# Rattus norvegicus Casp6, Caspase-6

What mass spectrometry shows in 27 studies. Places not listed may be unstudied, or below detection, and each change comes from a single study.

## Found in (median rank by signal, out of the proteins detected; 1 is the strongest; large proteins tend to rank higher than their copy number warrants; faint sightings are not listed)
* NR8383 cells [no. 1200 of 6000 (1 study)]
* bronchoalveolar lavage fluid [no. 660 of 1100 (1 study)]
* submandibular gland [no. 1900 of 4700 (1 study)]
* thymus [no. 1800 of 3800 (1 study)]
* kidney [no. 2200 of 5100 (5 studies, 1600 to 3600)]
* liver [no. 1800 of 3500 (9 studies, middle half 1500 to 2100)]
* ovary [no. 1500 of 2400 (1 study)]
* heart primordium [no. 3000 of 7200 (1 study)]
* spleen [no. 1800 of 2600 (1 study)]
* primitive heart tube [no. 3600 of 7100 (1 study)]
* kidney tubules [no. 3400 of 5900 (1 study)]
* lung [no. 3200 of 5100 (3 studies, 1700 to 3400)]
* neurointermediate lobe of pituitary [no. 4400 of 7400 (2 studies, 4100 to 4700)]
* INS-1E cells [no. 5900 of 10000 (1 study)]

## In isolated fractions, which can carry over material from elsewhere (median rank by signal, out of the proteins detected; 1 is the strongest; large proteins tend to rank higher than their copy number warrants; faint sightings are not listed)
* outer renal cortex, depleted of abundant proteins [no. 300 of 1500 (1 study)]
* juxtamedullary renal cortex, depleted of abundant proteins [no. 300 of 1500 (1 study)]

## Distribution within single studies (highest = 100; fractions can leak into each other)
* tumor cell spheroids 100, angiotumoroids 65, microvascular fragment spheroids 35
* fractions of INS-1E cells: cytoplasm 100, whole 29

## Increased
* angiotumoroids of primary rat breast tumor cells co-cultured with adipose-derived microvascular fragments in low-attachment culture vs spheroids of rat adipose-derived microvascular fragments grown in low-attachment culture; angiotumoroid (tumor cells plus microvascular fragments) vs microvascular fragment spheroid: 1.9x (n=4)
* cerebral arteries of spontaneously hypertensive rats vs cerebral arteries of Wistar Kyoto rats; spontaneously hypertensive vs normotensive Wistar Kyoto rats at 30 weeks: 2.1x (n=4)
* hippocampus of 8.5-month-old male rats; NHE6 knockout vs wild type: 1.3x (n=7)

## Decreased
* angiotumoroids of primary rat breast tumor cells co-cultured with adipose-derived microvascular fragments in low-attachment culture vs spheroids of primary rat breast tumor cells grown in low-attachment culture; angiotumoroid (tumor cells plus microvascular fragments) vs tumor cell spheroid: 1.5x (n=4)
* colonic epithelial cells isolated from male Wistar Munich rats; bile acid diet (1% w/w, 10 days) vs control diet: 1.3x (n=5)

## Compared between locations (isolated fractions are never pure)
* Rattus norvegicus INS-1E cells; cytoplasm vs total lysate: 2.4x higher (n=3)
* Rattus norvegicus; lung vs kidney: 1.5x lower (n=4)
* Rattus norvegicus; testis vs kidney: 16x lower (n=4)